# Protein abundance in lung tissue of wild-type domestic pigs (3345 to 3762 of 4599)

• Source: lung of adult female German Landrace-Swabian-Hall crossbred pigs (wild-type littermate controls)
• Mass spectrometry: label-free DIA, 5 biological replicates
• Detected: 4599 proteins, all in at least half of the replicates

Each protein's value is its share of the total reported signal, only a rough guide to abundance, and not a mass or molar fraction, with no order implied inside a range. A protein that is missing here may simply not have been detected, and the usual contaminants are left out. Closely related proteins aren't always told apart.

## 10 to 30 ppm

| gene | name |
| --- | --- |
| AACS | Acetoacetyl-CoA synthetase |
| ABCB10 | Uncharacterized protein |
| ABI2 | Abl interactor 2 |
| ACBD5 | Acyl-CoA-binding domain-containing protein 5 |
| ACCS | 1-aminocyclopropane-1-carboxylate synthase-like protein 1 |
| ACOT7 | Acyl-CoA thioesterase 7 |
| ACYP2 | Acylphosphatase-2 |
| ADPRH | ADP-ribosylarginine hydrolase |
| AKAP8L | A-kinase anchor protein 8-like isoform X1 |
| AKT1 | RAC-PK-alpha |
| AKT2 | Non-specific serine/threonine protein kinase |
| ALG12 | Mannosyltransferase |
| AOX1 | Aldehyde oxidase 1 |
| AP1AR | Uncharacterized protein FAM241A |
| APAF1 | Apoptotic peptidase activating factor 1 |
| AQR | RNA helicase aquarius |
| ARAP3 | Arf-GAP with Rho-GAP domain, ANK repeat and PH domain-containing protein 3 |
| ARFGAP1 | ADP ribosylation factor GTPase activating protein 1 |
| ARG1 | Arginase-1 |
| ARHGAP29 | Rho GTPase activating protein 29 |
| ARHGAP30 | Rho GTPase activating protein 30 |
| ARMC1 | Armadillo repeat-containing protein 1 |
| ARSB | Arylsulfatase B |
| ARSL | Sulfatase domain-containing protein |
| ATAD1 | ATPase family AAA domain containing 1 |
| ATG5 | Autophagy protein 5 |
| ATP6AP2 | ATPase H(+)-transporting lysosomal accessory protein 2 |
| B3GLCT | Beta 3-glucosyltransferase |
| BBS4 | RBR-type E3 ubiquitin transferase |
| BCKDHB | Branched chain keto acid dehydrogenase E1 subunit beta |
| BCL2L1 | Bcl-2-like protein 1 |
| BLOC1S5 | Biogenesis of lysosome-related organelles complex 1 subunit 5 |
| C2 | C3/C5 convertase |
| C2H1orf35 | Chromosome 2 C1orf35 homolog |
| CALHM5 | Calcium homeostasis modulator family member 5 |
| CARM1 | Coactivator-associated arginine methyltransferase 1 |
| CARS2 | Cysteinyl-tRNA synthetase |
| CASP8 | Caspase 8 |
| CCDC25 | Coiled-coil domain-containing protein 25 |
| CCDC85A | Coiled-coil domain containing 85A |
| CCDC97 | Coiled-coil domain containing 97 |
| CD48 | CD48 molecule |
| CD99L2 | CD99 molecule like 2 |
| CDK9 | Cyclin dependent kinase 9 |
| CHIT1 | Chitinase |
| CHMP4C | Charged multivesicular body protein 4C |
| CIAO2A | MIP18 family protein FAM96A isoform a |
| CNPY3 | Protein canopy homolog 3 |
| CNPY4 | Canopy FGF signaling regulator 4 |
| COIL | Coilin |
| COMMD6 | Uncharacterized protein |
| COQ7 | 5-demethoxyubiquinone hydroxylase, mitochondrial |
| CPD | Carboxypeptidase D |
| CPNE2 | Copine-2 |
| CROCC2 | Ciliary rootlet coiled-coil, rootletin family member 2 |
| CRYZL1 | Crystallin zeta like 1 |
| CSTF2 | Cleavage stimulation factor subunit 2 |
| CTNNBIP1 | Beta-catenin-interacting protein 1 |
| CYTH1 | Cytohesin 1 |
| DAAM1 | Dishevelled associated activator of morphogenesis 1 |
| DAB2 | DAB adaptor protein 2 |
| DGKZ | Diacylglycerol kinase |
| DMAC2L | ATP synthase subunit s, mitochondrial |
| DNAJB6 | J domain-containing protein |
| DNAJC11 | DnaJ heat shock protein family (Hsp40) member C11 |
| DNAJC9 | DnaJ heat shock protein family (Hsp40) member C9 |
| DOK1 | Docking protein 1 |
| DTX3L | E3 ubiquitin-protein ligase |
| DUSP23 | Dual specificity phosphatase 23 |
| ECE1 | Endothelin-converting enzyme 1 |
| EPS8 | Epidermal growth factor receptor pathway substrate 8 |
| EXOSC2 | Ribosomal RNA-processing protein 4 |
| FAM120B | Family with sequence similarity 120B |
| FAM171A1 | Family with sequence similarity 171 member A1 |
| FHL2 | Four and a half LIM domains 2 |
| FNTA | Uncharacterized protein |
| FRG1 | Uncharacterized protein |
| GAB1 | GRB2 associated binding protein 1 |
| GALNT2 | Polypeptide N-acetylgalactosaminyltransferase |
| GAN | Gigaxonin |
| GATAD2A | GATA zinc finger domain containing 2A |
| GBF1 | Golgi brefeldin A resistant guanine nucleotide exchange factor 1 |
| GHDC | GH3 domain containing |
| GOLGB1 | Golgin B1 |
| GPAA1 | Glycosylphosphatidylinositol anchor attachment 1 |
| GPCPD1 | Glycerophosphocholine phosphodiesterase |
| GTF3C2 | General transcription factor IIIC subunit 2 |
| GUCY1A1 | Guanylate cyclase |
| GYPC | Uncharacterized protein |
| HBS1L | HBS1-like protein |
| HDAC7 | Histone deacetylase |
| HECTD3 | HECT domain E3 ubiquitin protein ligase 3 |
| HOXA5 | Homeobox A5 |
| HSCB | HscB mitochondrial iron-sulfur cluster cochaperone |
| HSPA12A | Heat shock protein family A (Hsp70) member 12A |
| HYPK | Huntingtin interacting protein K |
| IDUA | Alpha-L-iduronidase |
| IFIT5 | Uncharacterized protein |
| IKBKB | I-kappa-B kinase |
| IL6ST | Interleukin 6 signal transducer |
| INPPL1 | Phosphatidylinositol 3,4,5-trisphosphate 5-phosphatase 2 |
| IPO4 | Importin 4 |
| IPO9 | Importin 9 |
| KHNYN | KH and NYN domain containing |
| KIAA1191 | Putative monooxygenase p33MONOX |
| KPNA6 | Importin subunit alpha |
| LIMS2 | LIM and senescent cell antigen-like-containing domain protein |
| LOC100516039 | C-C motif chemokine |
| LOC102162880 | Pre-mRNA-splicing factor ISY1 homolog |
| LOC110257570 | TRPM8 channel-associated factor 2 isoform X1 |
| LRATD2 | LRAT domain containing 2 |
| LRCH3 | Leucine rich repeats and calponin homology domain containing 3 |
| MACROH2A2 | Core histone macro-H2A |
| MAP4K5 | Mitogen-activated protein kinase kinase kinase kinase 5 |
| MARK2 | Non-specific serine/threonine protein kinase |
| MCM3 | DNA replication licensing factor MCM3 |
| MEMO1 | Mediator of ErbB2-driven cell motility 1 |
| MIER1 | Mesoderm induction early response protein 1 |
| MKRN2 | Probable E3 ubiquitin-protein ligase makorin-2 |
| MLF2 | Uncharacterized protein |
| MMP8 | Matrix metallopeptidase 8 |
| MRE11 | Double-strand break repair protein |
| MSH2 | DNA mismatch repair protein Msh2 |
| MSI2 | Musashi RNA binding protein 2 |
| MSRB2 | L-methionine (R)-S-oxide reductase |
| MTMR3 | Phosphatidylinositol-3-phosphate phosphatase |
| MTOR | Serine/threonine-protein kinase mTOR |
| MTSS1 | MTSS I-BAR domain containing 1 |
| MYO9A | Uncharacterized protein |
| MYO9B | Myosin IXB |
| NBAS | NBAS subunit of NRZ tethering complex |
| NEMF | Nuclear export mediator factor |
| NEU1 | Sialidase-1 |
| NFKB2 | Nuclear factor NF-kappa-B p100 subunit isoform X1 |
| NOVA2 | NOVA alternative splicing regulator 2 |
| NRDC | Nardilysin convertase |
| NT5C3A | 5'-nucleotidase |
| NUBP1 | Cytosolic Fe-S cluster assembly factor NUBP1 |
| NUP107 | Nuclear pore complex protein |
| NUP43 | Nucleoporin 43 |
| OGFR | Opioid growth factor receptor |
| OPLAH | 5-oxoprolinase, ATP-hydrolysing |
| OTULIN | OTU deubiquitinase with linear linkage specificity |
| PAF1 | RNA polymerase II-associated factor 1 homolog |
| PAK1 | Non-specific serine/threonine protein kinase |
| PAOX | Amino_oxidase domain-containing protein |
| PCYT2 | CTP:phosphoethanolamine cytidylyltransferase |
| PDS5B | PDS5 cohesin associated factor B |
| PDZD11 | PDZ domain-containing protein 11 |
| PEAK1 | Pseudopodium enriched atypical kinase 1 |
| PELP1 | Proline, glutamate and leucine rich protein 1 |
| PES1 | Pescadillo homolog |
| PGPEP1 | Pyroglutamyl-peptidase I |
| PHKB | Phosphorylase b kinase regulatory subunit |
| PHLDB2 | Pleckstrin homology like domain family B member 2 |
| PIGS | Phosphatidylinositol glycan anchor biosynthesis class S |
| PIK3C2A | Phosphatidylinositol-4-phosphate 3-kinase |
| PIK3R4 | Non-specific serine/threonine protein kinase |
| PKLR | Pyruvate kinase |
| POFUT2 | Peptide-O-fucosyltransferase |
| POLDIP2 | DNA polymerase delta interacting protein 2 |
| PPFIA1 | PTPRF interacting protein alpha 1 |
| PPIE | Peptidyl-prolyl cis-trans isomerase E |
| PPIF | Peptidyl-prolyl cis-trans isomerase |
| PPP1R21 | Coiled-coil domain-containing protein 128 |
| PPP1R8 | Protein phosphatase 1 regulatory subunit 8 |
| PSMG3 | Proteasome assembly chaperone 3 |
| PTPN21 | Tyrosine-protein phosphatase non-receptor type |
| PUS7 | TRUD domain-containing protein |
| PYROXD2 | Pyridine nucleotide-disulphide oxidoreductase domain 2 |
| RAB27B | Small monomeric GTPase |
| RAB31 | RAB31, member RAS oncogene family |
| RAB6B | RAB6B, member RAS oncogene family |
| RABGAP1 | Uncharacterized protein |
| RABGEF1 | Uncharacterized protein |
| RABGGTA | Geranylgeranyl transferase type-2 subunit alpha |
| RABIF | RAB interacting factor |
| RAD50 | Zinc-hook domain-containing protein |
| RALBP1 | RalA binding protein 1 |
| RANBP10 | RAN binding protein 10 |
| RASAL2 | RAS protein activator like 2 |
| RBCK1 | RanBP-type and C3HC4-type zinc finger-containing protein 1 |
| RBM15 | Putative RNA-binding protein 15 isoform 2 |
| RDH14 | Retinol dehydrogenase 14 |
| RELCH | LisH domain and HEAT repeat-containing protein KIAA1468 isoform b |
| RHOT1 | Mitochondrial Rho GTPase |
| RIGI | Antiviral innate immune response receptor RIG-I |
| RIOX2 | Bifunctional lysine-specific demethylase and histidyl-hydroxylase |
| RIPK3 | Receptor-interacting serine/threonine kinase 3 |
| RMDN3 | Regulator of microtubule dynamics 3 |
| RNASEL | 2-5A-dependent ribonuclease |
| RNF214 | RING finger protein 214 isoform 1 |
| RP2 | Protein XRP2 |
| RSRC2 | Arginine and serine rich coiled-coil 2 |
| RTF1 | RTF1 homolog, Paf1/RNA polymerase II complex component |
| RWDD4 | RWD domain containing 4 |
| SAP130 | Histone deacetylase complex subunit SAP130 isoform X2 |
| SBF1 | SET binding factor 1 |
| SCAF11 | SR-related CTD associated factor 11 |
| SCYL1 | Protein kinase domain-containing protein |
| SDHD | Succinate dehydrogenase [ubiquinone] cytochrome b small subunit, mitochondrial |
| SERPINE1 | Plasminogen activator inhibitor 1 |
| SGCE | Epsilon-sarcoglycan |
| SHFL | Repressor of yield of DENV protein isoform 1 |
| SHMT1 | Serine hydroxymethyltransferase |
| SIRT5 | NAD-dependent protein deacylase sirtuin-5, mitochondrial |
| SLA-11 | Histocompatibility antigen, class I |
| SLC12A4 | Solute carrier family 12 member 4 |
| SLC4A1AP | Solute carrier family 4 member 1 adaptor protein |
| SMNDC1 | Survival motor neuron domain containing 1 |
| SMS | Spermine synthase isoform X1 |
| SNRNP27 | U4/U6.U5 small nuclear ribonucleoprotein 27 kDa protein |
| SNX30 | Sorting nexin-30 |
| SPG21 | SPG21 abhydrolase domain containing, maspardin |
| SPTBN2 | Spectrin beta chain |
| SQSTM1 | Sequestosome 1 |
| SRRM1 | Serine and arginine repetitive matrix 1 |
| STK3 | Non-specific serine/threonine protein kinase |
| STK38 | Serine/threonine kinase 38 |
| STK38L | Serine/threonine kinase 38 like |
| SULT1E1 | Sulfotransferase |
| SYNE3 | Spectrin repeat containing nuclear envelope family member 3 |
| SYTL4 | Synaptotagmin like 4 |
| TBC1D10A | TBC1 domain family member 10A |
| TBC1D23 | TBC1 domain family member 23 |
| TBC1D24 | TBC1 domain family member 24 |
| TBL1X | LisH domain-containing protein |
| TERF2IP | Telomeric repeat-binding factor 2-interacting protein 1 |
| TFRC | Transferrin receptor protein 1 |
| TGFB1 | Transforming growth factor beta-1 proprotein |
| THOC2 | THO complex subunit 2 |
| TIA1 | TIA1 cytotoxic granule associated RNA binding protein |
| TNPO3 | Transportin 3 |
| TP53BP2 | Apoptosis-stimulating of p53 protein 2 isoform 1 |
| TRAFD1 | TRAF-type zinc finger domain containing 1 |
| TRIM22 | Uncharacterized protein |
| TSPAN15 | Tetraspanin 15 |
| TSPAN9 | Tetraspanin-9 |
| TUBGCP2 | Gamma-tubulin complex component |
| TULP3 | Tubby-like protein |
| TXNDC9 | Thioredoxin domain containing 9 |
| UBE2R2 | Ubiquitin conjugating enzyme E2 R2 |
| UBQLN4 | Ubiquilin 4 |
| UBXN6 | UBX domain protein 6 |
| UFSP2 | Ufm1-specific protease 2 |
| UGT2B31 | UDP-glucuronosyltransferase |
| UPRT | Uracil phosphoribosyltransferase homolog |
| USP10 | Ubiquitin carboxyl-terminal hydrolase |
| VEZF1 | Vascular endothelial zinc finger 1 |
| VIPAS39 | Spermatogenesis-defective protein 39 homolog |
| VKORC1L1 | Vitamin-K-epoxide reductase (warfarin-sensitive) |
| VPS11 | Vacuolar protein sorting-associated protein 11 homolog |
| WASHC3 | Coiled-coil domain-containing protein 53 |
| WDR12 | Ribosome biogenesis protein WDR12 |
| WDR5 | WD repeat domain 5 |
| WDR7 | WD repeat domain 7 |
| WRNIP1 | ATPase WRNIP1 isoform 1 |
| WTAP | Female-lethal(2)D homolog |
| XIAP | RING-type domain-containing protein |
| XPC | XPC complex subunit, DNA damage recognition and repair factor |
| XPO4 | EEF1A lysine methyltransferase 1 |
| XPOT | Exportin-T |
| YLPM1 | YLP motif containing 1 |
| ZC3H14 | Zinc finger CCCH domain-containing protein 14 |
| ZDHHC20 | Palmitoyltransferase |
| ZNF22 | Zinc finger protein 22 |
| ZNFX1 | Zinc finger NFX1-type containing 1 |

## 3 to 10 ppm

| symbol | protein name |
| --- | --- |
| ABHD6 | Abhydrolase domain containing 6, acylglycerol lipase |
| ACP6 | Acid phosphatase 6, lysophosphatidic |
| ADAR | Adenosine deaminase RNA specific |
| ADGRF5 | Uncharacterized protein |
| ADSS1 | Adenylosuccinate synthetase isozyme 1 |
| AMOT | Angiomotin |
| ANKRD13A | Ankyrin repeat domain 13A |
| ARHGEF18 | Uncharacterized protein |
| ARID1A | AT-rich interaction domain 1A |
| ARL6 | ADP-ribosylation factor-like protein 6 |
| ARMCX3 | Armadillo repeat-containing X-linked protein 3 |
| ARMT1 | Sugar phosphate phosphatase |
| ASAP1 | Arf-GAP with SH3 domain, ANK repeat and PH domain-containing protein 1 isoform 1 |
| ASNS | Asparagine synthetase [glutamine-hydrolyzing] |
| ATP8A1 | Phospholipid-transporting ATPase |
| BANK1 | Uncharacterized protein |
| BCL10 | B-cell CLL/lymphoma 10 |
| BORCS8 | Uncharacterized protein |
| BTK | Tyrosine-protein kinase |
| C2CD5 | C2 calcium dependent domain containing 5 |
| C2H5orf24 | Chromosome 2 C5orf24 homolog |
| C7H6orf132 | Chromosome 7 C6orf132 homolog |
| CA3 | Carbonic anhydrase 3 |
| CAMK1 | Calcium/calmodulin dependent protein kinase I |
| CASP10 | Caspase 10 |
| CCDC88B | Uncharacterized protein |
| CCZ1 | Uncharacterized protein |
| CDC73 | Cell division cycle 73 |
| CDK5 | Protein kinase domain-containing protein |
| CDK5RAP1 | Uncharacterized protein |
| CEP135 | Centrosomal protein 135 |
| CEP170 | Centrosomal protein 170 |
| CGAS | Cyclic GMP-AMP synthase |
| CLASP1 | Cytoplasmic linker associated protein 1 |
| CLEC11A | C-type lectin domain containing 11A |
| CLEC2D | C-type lectin domain-containing protein |
| CNOT7 | CCR4-NOT transcription complex subunit 7 |
| COG5 | Conserved oligomeric Golgi complex subunit 5 |
| COMMD3 | COMM domain-containing protein 3 |
| COQ8A | Atypical kinase COQ8A, mitochondrial |
| CSTF1 | Cleavage stimulation factor 50 kDa subunit |
| CTDP1 | RNA polymerase II subunit A C-terminal domain phosphatase |
| CUL4A | Cullin 4A |
| DACH1 | Dachshund family transcription factor 1 |
| DCAF11 | DDB1- and CUL4-associated factor 11 |
| DCLK1 | Uncharacterized protein |
| DDX39A | RNA helicase |
| DNAJC2 | Uncharacterized protein |
| ELP1 | IkappaB kinase complex-associated protein |
| EMC8 | ER membrane protein complex subunit 8 |
| EPB41L3 | Erythrocyte membrane protein band 4.1 like 3 |
| EPDR1 | Mammalian ependymin-related protein 1 |
| ESRP2 | Epithelial splicing regulatory protein 2 |
| FKBP7 | Peptidylprolyl isomerase |
| FSTL1 | Follistatin like 1 |
| GFER | Sulfhydryl oxidase |
| GIGYF1 | GRB10 interacting GYF protein 1 |
| GOLGA3 | Golgin A3 |
| GP9 | Glycoprotein IX platelet |
| HECTD1 | HECT-type E3 ubiquitin transferase |
| IMPDH1 | Inosine-5'-monophosphate dehydrogenase |
| IRAG2 | Uncharacterized protein |
| IRF2BP2 | Interferon regulatory factor 2 binding protein 2 |
| ISCA2 | Iron-sulfur cluster assembly 2 |
| ITCH | E3 ubiquitin-protein ligase |
| JPH2 | Uncharacterized protein |
| KCNAB2 | K(+) channel subunit beta-2 |
| KDM1A | Lysine-specific histone demethylase |
| KIAA0930 | KIAA0930 |
| LACTB | Lactamase beta |
| LAD1 | Ladinin 1 |
| LLGL1 | LLGL scribble cell polarity complex component 1 |
| LRSAM1 | Leucine rich repeat and sterile alpha motif containing 1 |
| MAD1L1 | Mitotic arrest deficient 1 like 1 |
| ME1 | NADP-dependent malic enzyme |
| MICALL1 | MICAL like 1 |
| MIOS | GATOR complex protein MIOS isoform X1 |
| MT-ND1 | NADH-ubiquinone oxidoreductase chain 1 |
| MTMR6 | Phosphatidylinositol-3-phosphate phosphatase |
| NAMPT | Nicotinamide phosphoribosyltransferase |
| NBEAL2 | Neurobeachin like 2 |
| NEDD4 | E3 ubiquitin-protein ligase |
| NF1 | Neurofibromin 1 |
| NFKBIA | NF-kappa-B inhibitor alpha |
| NHLRC3 | NHL repeat containing 3 |
| NME7 | Nucleoside diphosphate kinase 7 |
| NOP2 | SAM_MT_RSMB_NOP domain-containing protein |
| NT5DC1 | 5'-nucleotidase domain containing 1 |
| OARD1 | O-acyl-ADP-ribose deacylase 1 |
| OLR1 | Oxidized low-density lipoprotein receptor 1 |
| OSBPL8 | Oxysterol-binding protein |
| OTUD6B | Ubiquitinyl hydrolase 1 |
| OXR1 | Oxidation resistance 1 |
| PACS2 | Phosphofurin acidic cluster sorting protein 2 |
| PADI2 | Protein-arginine deiminase |
| PCDHGA4 | Uncharacterized protein |
| PDE3A | Phosphodiesterase |
| PHF5A | PHD finger protein 5A |
| PIK3C3 | Phosphatidylinositol 3-kinase catalytic subunit type 3 |
| PIK3CD | Phosphatidylinositol-4,5-bisphosphate 3-kinase |
| PLOD1 | Procollagen-lysine 5-dioxygenase |
| POLR2G | DNA-directed RNA polymerase II subunit RPB7 |
| PPIC | Peptidyl-prolyl cis-trans isomerase |
| PRKD2 | Serine/threonine-protein kinase |
| PUS1 | Pseudouridine synthase 1 |
| RAB22A | RAB22A, member RAS oncogene family |
| RABGAP1L | Uncharacterized protein |
| RASSF8 | Ras association domain family member 8 |
| RBM27 | RNA-binding protein 27 isoform X7 |
| RBMS2 | RNA binding motif single stranded interacting protein 2 |
| RECQL | ATP-dependent DNA helicase |
| REL | REL proto-oncogene, NF-kB subunit |
| RFX5 | Regulatory factor X5 |
| RGS10 | Regulator of G protein signaling 10 |
| RILPL2 | Rab interacting lysosomal protein like 2 |
| RIT1 | Ras like without CAAX 1 |
| RNF20 | E3 ubiquitin protein ligase |
| RSPH4A | Radial spoke head component 4A |
| S1PR2 | Sphingosine 1-phosphate receptor 2 |
| SARS2 | Seryl-tRNA synthetase |
| SASH3 | SAM and SH3 domain containing 3 |
| SHC1 | SHC-transforming protein 1 |
| SLC10A3 | Ubiquitin-like protein 4A |
| SLC27A1 | Long-chain fatty acid transport protein 1 |
| SLC35B2 | Solute carrier family 35 member B2 |
| SLCO2A1 | Solute carrier organic anion transporter family member |
| SSU72 | RNA polymerase II subunit A C-terminal domain phosphatase SSU72 |
| STAB1 | Stabilin 1 |
| STX8 | Syntaxin 8 |
| SULT1B1 | Sulfotransferase |
| TBC1D9B | TBC1 domain family member 9B |
| TERF2 | Telomeric repeat-binding factor 2 |
| THOC6 | THO complex 6 |
| TIFA | TRAF interacting protein with forkhead associated domain |
| TLR3 | TIR domain-containing protein |
| TMLHE | Epsilon-trimethyllysine 2-oxoglutarate dioxygenase |
| TNIK | TRAF2 and NCK interacting kinase |
| TOR1AIP2 | Torsin 1A interacting protein 2 |
| TRIM21 | Tripartite motif containing 21 |
| TRMT2A | tRNA methyltransferase 2 homolog A |
| TSR1 | TSR1 ribosome maturation factor |
| UBE3C | HECT-type E3 ubiquitin transferase |
| UNC93B1 | Unc-93 homolog B1, TLR signaling regulator |
| USE1 | USE1-like protein |
| USHBP1 | USH1 protein network component harmonin binding protein 1 |
| VPS53 | Vacuolar protein sorting-associated protein 53 homolog |
| WDR13 | WD repeat domain 13 |
| WDR33 | Pre-mRNA 3' end processing protein WDR33 isoform X1 |
| ZC3H4 | Zinc finger CCCH-type containing 4 |
| ZFYVE16 | Zinc finger FYVE domain-containing protein 16 |
| ZFYVE21 | Zinc finger FYVE domain-containing protein 21 isoform 2 |